## SNRPA U1 small nuclear ribonucleoprotein A, Callithrix jacchus

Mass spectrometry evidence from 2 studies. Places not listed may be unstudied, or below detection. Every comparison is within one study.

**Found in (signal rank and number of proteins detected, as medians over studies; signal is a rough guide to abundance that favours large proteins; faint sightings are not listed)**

- testicular peritubular cells: rank 1000 of 2200 (1 study)
- testis: rank 1200 of 2500 (1 study)

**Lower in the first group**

- immortalized marmoset testicular peritubular cells (iMKTPC) in culture | bleomycin (25 µg/ml, 24 h, analysed after 10 days) vs DMSO vehicle | 1.6x (n=4)